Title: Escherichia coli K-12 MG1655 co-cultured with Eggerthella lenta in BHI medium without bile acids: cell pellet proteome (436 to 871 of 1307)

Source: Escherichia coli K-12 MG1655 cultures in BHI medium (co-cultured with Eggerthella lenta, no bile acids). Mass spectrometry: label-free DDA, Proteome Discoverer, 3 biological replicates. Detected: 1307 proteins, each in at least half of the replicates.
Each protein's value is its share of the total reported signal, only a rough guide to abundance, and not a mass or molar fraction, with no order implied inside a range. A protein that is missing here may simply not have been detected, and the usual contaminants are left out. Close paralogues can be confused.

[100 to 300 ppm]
accB – Biotin carboxyl carrier protein of acetyl-CoA carboxylase
aceB – Malate synthase A
acnA – Aconitate hydratase A
adiC – Arginine/agmatine antiporter
amn – AMP nucleosidase
apt – Adenine phosphoribosyltransferase
aroK – Shikimate kinase 1
asnA – Aspartate--ammonia ligase
bamB – Outer membrane protein assembly factor BamB
bamC – Outer membrane protein assembly factor BamC
bcp – Peroxiredoxin Bcp
bfr – Bacterioferritin
bglA – 6-phospho-beta-glucosidase BglA
bioD2 – ATP-dependent dethiobiotin synthetase BioD 2
chrR – Quinone reductase
citE – Citrate lyase subunit beta
citF – Citrate lyase alpha chain
cmk – Cytidylate kinase
cpxR – Transcriptional regulatory protein CpxR
cra – Catabolite repressor/activator
cydA – Cytochrome bd-I ubiquinol oxidase subunit 1
cysS – Cysteine--tRNA ligase
dacC – D-alanyl-D-alanine carboxypeptidase DacC
dadA – D-amino acid dehydrogenase
damX – Cell division protein DamX
dapE – Succinyl-diaminopimelate desuccinylase
darP – Dual-action ribosomal maturation protein DarP
dcp – Dipeptidyl carboxypeptidase
dcrB – Inner membrane lipoprotein DcrB
deoA – Thymidine phosphorylase
dnaJ – Chaperone protein DnaJ
dnaN – Beta sliding clamp
dsbA – Thiol:disulfide interchange protein DsbA
eco – Ecotin
elaB – Protein ElaB
engB – Probable GTP-binding protein EngB
era – GTPase Era
fbp – Fructose-1,6-bisphosphatase class 1
fdoH – Formate dehydrogenase-O iron-sulfur subunit
fdx – 2Fe-2S ferredoxin
fis – DNA-binding protein Fis
fklB – FKBP-type 22 kDa peptidyl-prolyl cis-trans isomerase
frmR – Transcriptional repressor FrmR
frsA – Esterase FrsA
fruA – PTS system fructose-specific EIIB'BC component
gabD – Succinate-semialdehyde dehydrogenase [NADP(+)] GabD
galE – UDP-glucose 4-epimerase
galM – Aldose 1-epimerase
gatB – PTS system galactitol-specific EIIB component
glgC – Glucose-1-phosphate adenylyltransferase
glk – Glucokinase
glmU – Bifunctional protein GlmU
glnB – Nitrogen regulatory protein P-II 1
glnQ – Glutamine transport ATP-binding protein GlnQ
glpA – Anaerobic glycerol-3-phosphate dehydrogenase subunit A
glpB – Anaerobic glycerol-3-phosphate dehydrogenase subunit B
glpQ – Glycerophosphodiester phosphodiesterase, periplasmic
glpX – Fructose-1,6-bisphosphatase 1 class 2
gltD – Glutamate synthase [NADPH] small chain
gnsB – Protein GnsB
gpsA – Glycerol-3-phosphate dehydrogenase [NAD(P)+]
gpt – Xanthine-guanine phosphoribosyltransferase
grxB – Glutaredoxin 2
gshA – Glutamate--cysteine ligase
hemB – Delta-aminolevulinic acid dehydratase
hflC – Modulator of FtsH protease HflC
hflK – Modulator of FtsH protease HflK
hisF – Imidazole glycerol phosphate synthase subunit HisF
hpt – Hypoxanthine phosphoribosyltransferase
hsdM – Type I restriction enzyme EcoKI methylase subunit
hslO – 33 kDa chaperonin
hslV – ATP-dependent protease subunit HslV
hyaA – Hydrogenase-1 small chain
ispG – 4-hydroxy-3-methylbut-2-en-1-yl diphosphate synthase (flavodoxin)
lpp – Major outer membrane lipoprotein Lpp
lptD – LPS-assembly protein LptD
lptE – LPS-assembly lipoprotein LptE
maeB – NADP-dependent malic enzyme
malP – Maltodextrin phosphorylase
manZ – PTS system mannose-specific EIID component
mdaB – NADPH:quinone oxidoreductase MdaB
metJ – Met repressor
mlaD – Intermembrane phospholipid transport system binding protein MlaD
mpl – UDP-N-acetylmuramate--L-alanyl-gamma-D-glutamyl-meso-2,6-diaminoheptandioate ligase
mprA – Transcriptional repressor MprA
mrp – Iron-sulfur cluster carrier protein
mscS – Small-conductance mechanosensitive channel
mtlA – PTS system mannitol-specific EIICBA component
mtnN – 5'-methylthioadenosine/S-adenosylhomocysteine nucleosidase
mukB – Chromosome partition protein MukB
murA – UDP-N-acetylglucosamine 1-carboxyvinyltransferase
nagA – N-acetylglucosamine-6-phosphate deacetylase
nagB – Glucosamine-6-phosphate deaminase
narK – Nitrate/nitrite antiporter NarK
nfuA – Fe/S biogenesis protein NfuA
nirB – Nitrite reductase (NADH) large subunit
nrdD – Anaerobic ribonucleoside-triphosphate reductase
nuoF – NADH-quinone oxidoreductase subunit F
nusB – Transcription antitermination protein NusB
oppF – Oligopeptide transport ATP-binding protein OppF
osmC – Peroxiredoxin OsmC
panB – 3-methyl-2-oxobutanoate hydroxymethyltransferase
pdxB – Erythronate-4-phosphate dehydrogenase
pdxH – Pyridoxine/pyridoxamine 5'-phosphate oxidase
pdxJ – Pyridoxine 5'-phosphate synthase
pdxY – Pyridoxal kinase PdxY
pepA – Cytosol aminopeptidase
pepP – Xaa-Pro aminopeptidase
pepQ – Xaa-Pro dipeptidase
pflA – Pyruvate formate-lyase 1-activating enzyme
phoP – Transcriptional regulatory protein PhoP
pitA – Low-affinity inorganic phosphate transporter PitA
plsB – Glycerol-3-phosphate acyltransferase
pmbA – Metalloprotease PmbA
pntB – NAD(P) transhydrogenase subunit beta
ppnN – Pyrimidine/purine nucleotide 5'-monophosphate nucleosidase
ppnP – Pyrimidine/purine nucleoside phosphorylase
proB – Glutamate 5-kinase
pspA – Phage shock protein A
pspE – Thiosulfate sulfurtransferase PspE
purH – Bifunctional purine biosynthesis protein PurH
purL – Phosphoribosylformylglycinamidine synthase
pyrC – Dihydroorotase
pyrD – Dihydroorotate dehydrogenase (quinone)
qorA – Quinone oxidoreductase 1
rapA – RNA polymerase-associated protein RapA
rbfA – 30S ribosome-binding factor
rcsB – Transcriptional regulatory protein RcsB
rdgB – dITP/XTP pyrophosphatase
rfbD – dTDP-4-dehydrorhamnose reductase
rhlB – ATP-dependent RNA helicase RhlB
rimM – Ribosome maturation factor RimM
rluB – Ribosomal large subunit pseudouridine synthase B
rnb – Exoribonuclease 2
rnc – Ribonuclease 3
rplB – 50S ribosomal protein L2 from Eggerthella lenta
rplI – 50S ribosomal protein L9 from Eggerthella lenta
rplN – 50S ribosomal protein L14 from Eggerthella lenta
rpmE – 50S ribosomal protein L31 from Eggerthella lenta
rpmI – Large ribosomal subunit protein bL35
rpoS – RNA polymerase sigma factor RpoS
rpsB – 30S ribosomal protein S2 from Eggerthella lenta
rraB – Regulator of ribonuclease activity B
rsmH – Ribosomal RNA small subunit methyltransferase H
rsuA – Ribosomal small subunit pseudouridine synthase A
secD – Protein translocase subunit SecD
seqA – Negative modulator of initiation of replication
serA – D-3-phosphoglycerate dehydrogenase
speB – Agmatinase
srmB – ATP-dependent RNA helicase SrmB
sspA – Stringent starvation protein A
tehB – Tellurite methyltransferase
thiI – tRNA sulfurtransferase
tmaR – Pole-localizer protein TmaR
topA – DNA topoisomerase 1
trmB – tRNA (guanine-N(7)-)-methyltransferase
truD – tRNA pseudouridine synthase D
tyrR – HTH-type transcriptional regulatory protein TyrR
ubiE – Ubiquinone/menaquinone biosynthesis C-methyltransferase UbiE
ubiK – Ubiquinone biosynthesis accessory factor UbiK
ucpA – Oxidoreductase UcpA
usg – USG-1 protein
uvrA – UvrABC system protein A
uxuA – Mannonate dehydratase
wbbI – Beta-1,6-galactofuranosyltransferase WbbI
WP_015759986.1 – 4Fe-4S dicluster domain-containing protein from Eggerthella lenta
WP_015760120.1 – HlyD family efflux transporter periplasmic adaptor subunit from Eggerthella lenta
WP_015760809.1 – aldehyde dehydrogenase family protein from Eggerthella lenta
WP_015760948.1 – DivIVA domain-containing protein from Eggerthella lenta
yaeH – UPF0325 protein YaeH
yahO – Uncharacterized protein YahO
yajC – Sec translocon accessory complex subunit YajC
ybfE – Uncharacterized protein YbfE
ybgI – GTP cyclohydrolase 1 type 2 homolog
ybiB – Uncharacterized protein YbiB
ybjP – Uncharacterized lipoprotein YbjP
ycdY – Chaperone protein YcdY
ycfP – UPF0227 protein YcfP
yciN – Protein YciN
yciO – Uncharacterized protein YciO
ydcY – Uncharacterized protein YdcY
ydhF – Oxidoreductase YdhF
yebC – Probable transcriptional regulatory protein YebC
yegP – UPF0339 protein YegP
yeiP – Elongation factor P-like protein
yejK – Nucleoid-associated protein YejK
yfcE – Phosphodiesterase YfcE
yfgM – Ancillary SecYEG translocon subunit
yfiF – Uncharacterized tRNA/rRNA methyltransferase YfiF
yggX – Probable Fe(2+)-trafficking protein
ygiN – Probable quinol monooxygenase YgiN
yhbS – Uncharacterized N-acetyltransferase YhbS
yhbY – RNA-binding protein YhbY
yhgF – Protein YhgF
yhhA – Uncharacterized protein YhhA
yiaF – Uncharacterized protein YiaF
yibN – Uncharacterized protein YibN
yicC – Endoribonuclease YicC
yidC – Membrane protein insertase YidC
yihD – Protein YihD
yiiS – UPF0381 protein YiiS
yjbJ – UPF0337 protein YjbJ
yjdM – Protein YjdM
yjjI – Uncharacterized protein YjjI
ynfG – Probable anaerobic dimethyl sulfoxide reductase chain YnfG
yoaB – RutC family protein YoaB
zapG – Z-ring associated protein G

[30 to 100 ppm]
acrB – Multidrug efflux pump subunit AcrB
agp – Glucose-1-phosphatase
aidB – Putative acyl-CoA dehydrogenase AidB
alaA – Glutamate-pyruvate aminotransferase AlaA
appA – Phytase AppA
appC – Cytochrome bd-II ubiquinol oxidase subunit 1
aroB – 3-dehydroquinate synthase
aroG – Phospho-2-dehydro-3-deoxyheptonate aldolase, Phe-sensitive
artI – Putative ABC transporter arginine-binding protein 2
asnB – Asparagine synthetase B [glutamine-hydrolyzing]
atpE – ATP synthase subunit c
bglX – Periplasmic beta-glucosidase
btuB – Vitamin B12 transporter BtuB
can – Carbonic anhydrase 2
citD – Citrate lyase acyl carrier protein
cnoX – Chaperedoxin
cnu – OriC-binding nucleoid-associated protein
codA – Cytosine deaminase
corC – Magnesium and cobalt efflux protein CorC
creA – Protein CreA
cyoA – Cytochrome bo(3) ubiquinol oxidase subunit 2
cysQ – 3'(2'),5'-bisphosphate nucleotidase CysQ
dapB – 4-hydroxy-tetrahydrodipicolinate reductase
dauA – C4-dicarboxylic acid transporter DauA
dcd – dCTP deaminase
degQ – Periplasmic pH-dependent serine endoprotease DegQ
dhaK – PEP-dependent dihydroxyacetone kinase, dihydroxyacetone-binding subunit DhaK
dhaL – PEP-dependent dihydroxyacetone kinase, ADP-binding subunit DhaL
dld – Quinone-dependent D-lactate dehydrogenase
dmsB – Anaerobic dimethyl sulfoxide reductase chain B
dnaA – Chromosomal replication initiator protein DnaA
dut – Deoxyuridine 5'-triphosphate nucleotidohydrolase
edd – Phosphogluconate dehydratase
epd – D-erythrose-4-phosphate dehydrogenase
erpA – Iron-sulfur cluster insertion protein ErpA
evgA – DNA-binding transcriptional activator EvgA
fdhE – formate dehydrogenase accessory protein FdhE from Eggerthella lenta
fdhE – Protein FdhE
fdhF – Formate dehydrogenase H
fhs – formate--tetrahydrofolate ligase from Eggerthella lenta
fmt – Methionyl-tRNA formyltransferase
fnr – Fumarate and nitrate reduction regulatory protein
folD – Bifunctional protein FolD
folE – GTP cyclohydrolase 1
folP – Dihydropteroate synthase
folX – Dihydroneopterin triphosphate 2'-epimerase
frdC – Fumarate reductase subunit C
ftsA – Cell division protein FtsA
ftsE – Cell division ATP-binding protein FtsE
galT – Galactose-1-phosphate uridylyltransferase
gatD – Galactitol 1-phosphate 5-dehydrogenase
ghrB – Glyoxylate/hydroxypyruvate reductase B
glgB – 1,4-alpha-glucan branching enzyme GlgB
glpC – Anaerobic glycerol-3-phosphate dehydrogenase subunit C
gltA – Citrate synthase
gmk – Guanylate kinase
gnsA – Protein GnsA
gstA – Glutathione S-transferase GstA
guaC – GMP reductase
hemC – Porphobilinogen deaminase
hemX – Protein HemX
hisA – 1-(5-phosphoribosyl)-5-[(5-phosphoribosylamino)methylideneamino] imidazole-4-carboxamide isomerase
hisH – Imidazole glycerol phosphate synthase subunit HisH
hxpB – Hexitol phosphatase B
hybA – Hydrogenase-2 operon protein HybA
hycB – Formate hydrogenlyase subunit 2
hypB – Hydrogenase maturation factor HypB
hypD – Hydrogenase maturation factor HypD
iadA – Isoaspartyl dipeptidase
ibpA – Small heat shock protein IbpA
iscA – Iron-binding protein IscA
ispB – Octaprenyl diphosphate synthase
kdgR – HTH-type transcriptional regulator KdgR
kdsB – 3-deoxy-manno-octulosonate cytidylyltransferase
kdsC – 3-deoxy-D-manno-octulosonate 8-phosphate phosphatase KdsC
lexA – LexA repressor
ligA – DNA ligase
lolA – Outer-membrane lipoprotein carrier protein
lolD – Lipoprotein-releasing system ATP-binding protein LolD
lptB – Lipopolysaccharide export system ATP-binding protein LptB
lrp – Leucine-responsive regulatory protein
ltaE – Low specificity L-threonine aldolase
mdtF – Multidrug resistance protein MdtF
metH – Methionine synthase
metL – Bifunctional aspartokinase/homoserine dehydrogenase 2
mfd – Transcription-repair-coupling factor
mgsA – Methylglyoxal synthase
mgtA – Magnesium-transporting ATPase, P-type 1
minE – Cell division topological specificity factor
mipA – MltA-interacting protein
mlaA – Intermembrane phospholipid transport system lipoprotein MlaA
mnmA – tRNA-specific 2-thiouridylase MnmA
mnmE – tRNA modification GTPase MnmE
mnmG – tRNA uridine 5-carboxymethylaminomethyl modification enzyme MnmG
moaC – Cyclic pyranopterin monophosphate synthase
moaD – Molybdopterin synthase sulfur carrier subunit
mog – Molybdopterin adenylyltransferase
msbA – ATP-dependent lipid A-core flippase
msrC – Free methionine-R-sulfoxide reductase
msyB – Acidic protein MsyB
murC – UDP-N-acetylmuramate--L-alanine ligase
murE – UDP-N-acetylmuramoyl-L-alanyl-D-glutamate--2,6-diaminopimelate ligase
nagE – PTS system N-acetylglucosamine-specific EIICBA component
narP – Nitrate/nitrite response regulator protein NarP
ndk – Nucleoside diphosphate kinase
nemA – N-ethylmaleimide reductase
nfsA – Oxygen-insensitive NADPH nitroreductase
nuoI – NADH-quinone oxidoreductase subunit I
obgE – GTPase ObgE/CgtA
oppD – Oligopeptide transport ATP-binding protein OppD
orn – Oligoribonuclease
oxyR – DNA-binding transcriptional dual regulator OxyR
panC – Pantothenate synthetase
panD – Aspartate 1-decarboxylase
parC – DNA topoisomerase 4 subunit A
pdxK – Pyridoxine/pyridoxal/pyridoxamine kinase
pncC – Nicotinamide-nucleotide amidohydrolase PncC
pnp – polyribonucleotide nucleotidyltransferase from Eggerthella lenta
potA – Spermidine/putrescine import ATP-binding protein PotA
ppiA – Peptidyl-prolyl cis-trans isomerase A
ppk – Polyphosphate kinase
prfA – Peptide chain release factor RF1
proP – Proline/betaine transporter
proX – Glycine betaine/proline betaine-binding periplasmic protein
psd – Phosphatidylserine decarboxylase proenzyme
purD – Phosphoribosylamine--glycine ligase
purU – Formyltetrahydrofolate deformylase
pyrB – Aspartate carbamoyltransferase catalytic subunit
pyrH – Uridylate kinase
queA – S-adenosylmethionine:tRNA ribosyltransferase-isomerase
rapZ – RNase adapter protein RapZ
rbsD – D-ribose pyranase
rdgC – Recombination-associated protein RdgC
relA – GTP pyrophosphokinase
rfbC – dTDP-4-dehydrorhamnose 3,5-epimerase
rlmI – Ribosomal RNA large subunit methyltransferase I
rlmN – Dual-specificity RNA methyltransferase RlmN
rob – Right origin-binding protein
rodZ – Cytoskeleton protein RodZ
rpe – Ribulose-phosphate 3-epimerase
rpsL – 30S ribosomal protein S12 from Eggerthella lenta
rsfS – Ribosomal silencing factor RsfS
rsmA – Ribosomal RNA small subunit methyltransferase A
rsmC – Ribosomal RNA small subunit methyltransferase C
sdaA – L-serine dehydratase 1
secY – Protein translocase subunit SecY
selA – L-seryl-tRNA(Sec) selenium transferase
slyA – Transcriptional regulator SlyA
speE – Polyamine aminopropyltransferase
ssb – Single-stranded DNA-binding protein
sspB – Stringent starvation protein B
sucA – 2-oxoglutarate dehydrogenase E1 component
sucC – Succinate--CoA ligase [ADP-forming] subunit beta
sufC – Probable ATP-dependent transporter SufC
sufS – Cysteine desulfurase
tas – Protein tas
tdh – L-threonine 3-dehydrogenase
tgt – Queuine tRNA-ribosyltransferase
thrC – Threonine synthase
tktB – Transketolase 2
tldD – Metalloprotease TldD
treC – Trehalose-6-phosphate hydrolase
trmA – tRNA/tmRNA (uracil-C(5))-methyltransferase
trpR – Trp operon repressor
trxC – Thioredoxin 2
tyrB – Aromatic-amino-acid aminotransferase
ubiG – Ubiquinone biosynthesis O-methyltransferase
udk – Uridine kinase
ung – Uracil-DNA glycosylase
ushA – Protein UshA
uxaB – Altronate oxidoreductase
uxuB – D-mannonate oxidoreductase
wecC – UDP-N-acetyl-D-mannosamine dehydrogenase
wecE – dTDP-4-amino-4,6-dideoxygalactose transaminase
WP_015760405.1 – ABC transporter substrate-binding protein from Eggerthella lenta
WP_015760946.1 – putative heme d1 biosynthesis radical SAM protein NirJ2 from Eggerthella lenta
WP_015761004.1 – extracellular solute-binding protein from Eggerthella lenta
WP_015761484.1 – chaperonin GroEL from Eggerthella lenta
WP_143924739.1 – molybdopterin-dependent oxidoreductase from Eggerthella lenta
xseB – Exodeoxyribonuclease 7 small subunit
xthA – Exodeoxyribonuclease III
yajG – Uncharacterized lipoprotein YajG
yajO – 1-deoxyxylulose-5-phosphate synthase YajO
ybaB – Nucleoid-associated protein YbaB
ybaK – Cys-tRNA(Pro)/Cys-tRNA(Cys) deacylase YbaK
ybaY – Uncharacterized lipoprotein YbaY
ybcJ – Putative RNA-binding protein YbcJ
ybeL – Uncharacterized protein YbeL
ybhC – Putative acyl-CoA thioester hydrolase YbhC
ybiT – Probable ATP-binding protein YbiT
ycaC – Probable hydrolase YcaC
ycaR – UPF0434 protein YcaR
yccU – Uncharacterized protein YccU
yceD – Large ribosomal RNA subunit accumulation protein YceD
yceH – UPF0502 protein YceH
ychN – Protein YchN
yciI – Protein YciI
ydbK – Probable pyruvate-flavodoxin oxidoreductase
ydhQ – Protein YdhQ
ydhR – Putative monooxygenase YdhR
yeaG – Serine/threonine kinase YeaG
yeaO – Uncharacterized protein YeaO
yecA – Uncharacterized protein YecA
yecD – Isochorismatase family protein YecD
yedF – Putative sulfur carrier protein YedF
yeeZ – Protein YeeZ
yejL – UPF0352 protein YejL
yfdH – Prophage bactoprenol glucosyl transferase homolog
yffB – Protein YffB
yffS – Uncharacterized protein YffS
yfgD – Uncharacterized protein YfgD
ygfB – UPF0149 protein YgfB
yghA – Uncharacterized oxidoreductase YghA
ygjH – tRNA-binding protein YgjH
yhfA – Protein YhfA
yhhX – Uncharacterized oxidoreductase YhhX
yibL – Uncharacterized protein YibL
yibT – Uncharacterized protein YibT
yidA – Sugar phosphatase YidA
yihX – Alpha-D-glucose 1-phosphate phosphatase YihX
yjbR – Uncharacterized protein YjbR
yjgR – Uncharacterized protein YjgR
yjiM – Putative dehydratase subunit YjiM
ymdB – O-acetyl-ADP-ribose deacetylase
ynfF – Probable dimethyl sulfoxide reductase chain YnfF
yniA – Probable ketoamine kinase YniA
YP_009518752.1 – soluble Cu(+) chaperone
zapA – Cell division protein ZapA
zntA – Zinc/cadmium/lead-transporting P-type ATPase